Title: Serine/threonine-protein kinase STY13 (STY13), Arabidopsis thaliana

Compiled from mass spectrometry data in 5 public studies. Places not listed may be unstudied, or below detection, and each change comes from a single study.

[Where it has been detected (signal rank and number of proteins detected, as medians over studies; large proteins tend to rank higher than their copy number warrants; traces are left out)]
  seed — #2300 of 7800 (1 study)
  root — #3900 of 6200 (2 studies, 2400 to 5500)

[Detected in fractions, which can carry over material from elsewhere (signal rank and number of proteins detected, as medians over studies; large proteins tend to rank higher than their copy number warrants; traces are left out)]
  cultured cells, clathrin-coated vesicles — #260 of 3400 (1 study)

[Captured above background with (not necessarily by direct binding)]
  TurboID-ROP6 pull-down vs TurboID-YFP alone, both mock-treated, in streptavidin pull-downs from 7-day-old Arabidopsis thaliana seedlings expressing TurboID-Venus-ROP6 vs streptavidin pull-downs from 7-day-old Arabidopsis thaliana seedlings expressing TurboID-YFP: 6.1× (n=3)
  TurboID-ROP6 pull-down vs TurboID-YFP alone, both IAA-treated, in streptavidin pull-downs from 7-day-old Arabidopsis thaliana seedlings expressing TurboID-Venus-ROP6 vs streptavidin pull-downs from 7-day-old Arabidopsis thaliana seedlings expressing TurboID-YFP: 3.8× (n=3)